## Escherichia coli ppiD (Periplasmic chaperone PpiD) [P0ADY1]

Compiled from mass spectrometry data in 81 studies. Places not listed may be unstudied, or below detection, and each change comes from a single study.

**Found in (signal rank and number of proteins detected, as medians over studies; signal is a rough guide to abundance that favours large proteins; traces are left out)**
cultured cells (Escherichia coli with Escherichia virus T7) | no. 250 of 2700 (1 study)
cultured cells (Escherichia coli with Piromyces finnis) | no. 230 of 1600 (1 study)
cultured cells | no. 290 of 1600 (67 studies, middle half 210 to 430)
biofilm | no. 400 of 2100 (2 studies, 300 to 510)
cultured cells (Escherichia coli with Escherichia phage hildybeyeler) | no. 430 of 2400 (1 study)
cultured cells (Escherichia coli with Eggerthella lenta) | no. 320 of 1300 (1 study)
adhered cells | no. 340 of 1000 (1 study)
SNU-C5 cells (Homo sapiens with Escherichia coli) | no. 2600 of 9100 (1 study)

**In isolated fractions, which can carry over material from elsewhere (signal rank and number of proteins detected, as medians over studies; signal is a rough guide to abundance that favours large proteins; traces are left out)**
cultured cells, membrane vesicles, gradient fraction 5 | no. 11 of 2000 (1 study)
cultured cells, membrane vesicles, gradient fraction 4 | no. 15 of 2000 (1 study)
cultured cells, membrane vesicles, gradient fraction 6 | no. 18 of 2000 (1 study)
cultured cells, Tris/Triton X-100-soluble fraction | no. 14 of 820 (1 study)
cultured cells, membrane vesicles, gradient fraction 3 | no. 22 of 1600 (1 study)
cultured cells, membrane vesicles, gradient fraction 7 | no. 32 of 2000 (1 study)
cultured cells, membranes | no. 36 of 1600 (2 studies, 12 to 60)
cultured cells, 20S particles | no. 42 of 1100 (1 study)
cultured cells, 30S ribosomal particles | no. 47 of 1000 (1 study)
cultured cells, 40S particles | no. 53 of 1000 (1 study)
cultured cells, OOPS interphase | no. 55 of 1100 (1 study)
cultured cells, membrane vesicles, gradient fraction 8 | no. 79 of 2000 (1 study)
cultured cells, 50S ribosomal particles | no. 55 of 860 (1 study)
cultured cells, cell surface | no. 90 of 700 (1 study)
cultured cells, insoluble fraction | no. 150 of 1900 (3 studies, 150 to 300)
cultured cells, Tris/SDS-soluble fraction | no. 99 of 650 (1 study)
cultured cells, outer membrane | no. 96 of 400 (1 study)
cultured cells, inclusion bodies | no. 230 of 1100 (1 study)
cultured cells, protein aggregates | no. 420 of 2400 (1 study)

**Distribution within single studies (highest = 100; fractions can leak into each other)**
fractions of cultured cells: membrane vesicles, gradient fraction 4 100, membrane vesicles, gradient fraction 5 97, membrane vesicles, gradient fraction 3 89, membranes 84, down to membrane vesicles 33
fractions of cultured cells: Tris/Triton X-100-soluble fraction 100, Tris/SDS-soluble fraction 15, Tris-soluble fraction 1

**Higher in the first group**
Escherichia coli W3110 Δrha cells carrying a rhamnose-inducible expression vector, grown in LB; periplasmic hGH production (Hbp signal peptide) vs empty vector: 1.9× (n=3)
Escherichia coli W3110 Δrha cells carrying a rhamnose-inducible expression vector, grown in LB; periplasmic hGH production (OmpA signal peptide) vs empty vector: 1.8× (n=3)
Escherichia coli K-12 cells growing in LB; 90 min outgrowth vs stationary phase (0 min): 2.6× (n=2)
engineered formatotrophic Escherichia coli K4 strains carrying the mevalonate pathway plasmid; evolved K4Me1 vs K4e parental strain, during mevalonate production: 1.6× (n=4)
Escherichia coli cells grown in M9 minimal medium; glucose plus casamino acids vs glucose only, strain LY177: 1.6× (n=3)
human SNU-C5 colorectal cancer cells; EPEC-0 infection (2 h) vs uninfected: 4.9× (n=2)
human SNU-C5 colorectal cancer cells; EPEC-1 infection (2 h) vs uninfected: 22× (n=2)
human SNU-C5 colorectal cancer cells; EPEC-2 infection (2 h) vs uninfected: 17× (n=2)
human SNU-C5 colorectal cancer cells; EPEC-1 TirAA infection (2 h) vs uninfected: 26× (n=2)

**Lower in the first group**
Escherichia coli K12 cells recovered from titanium discs after 24 h; nanopillar surface NW-850-5 vs smooth titanium control surface: 1.6× (n=3)
OOPS interphase (protein-RNA adducts) from UV-cross-linked Escherichia coli K-12 DH5α cells grown in M9LB medium; exponential phase vs lag phase: 1.6× (n=3)
OOPS interphase (protein-RNA adducts) from UV-cross-linked Escherichia coli K-12 DH5α cells grown in M9LB medium; early stationary phase vs exponential phase: 1.8× (n=3)

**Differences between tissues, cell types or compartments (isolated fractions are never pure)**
Escherichia coli K-12 MG1655 cells grown in LB to early stationary phase; Tris/Triton X-100-soluble fraction vs Tris-soluble fraction: 1100× higher (n=3)
Escherichia coli K-12 MG1655 cells grown in LB to early stationary phase; Tris/SDS-soluble fraction vs Tris-soluble fraction: 96× higher (n=3)
Escherichia coli cultured cells; outer membrane vesicles vs parent whole bacteria: 14× lower (n=3)